rpl13 Large ribosomal subunit protein uL13, Methanococcus maripaludis

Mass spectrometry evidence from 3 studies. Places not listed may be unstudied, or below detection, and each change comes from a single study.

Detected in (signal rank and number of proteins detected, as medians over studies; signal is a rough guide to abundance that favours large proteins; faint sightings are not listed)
- cultured cells (Methanococcus maripaludis with Desulfovibrio vulgaris) — rank 81 of 3000 (1 study)
- cultured cells — rank 200 of 730 (3 studies, 29 to 270)

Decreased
- syntrophic coculture of Methanococcus maripaludis and Desulfovibrio vulgaris; HR2 coculture sample 300 vs ancestral coculture: 1.6-fold (n=5)
- syntrophic coculture of Methanococcus maripaludis and Desulfovibrio vulgaris; HR2 coculture sample 1000 vs ancestral coculture: 2.2-fold (n=5)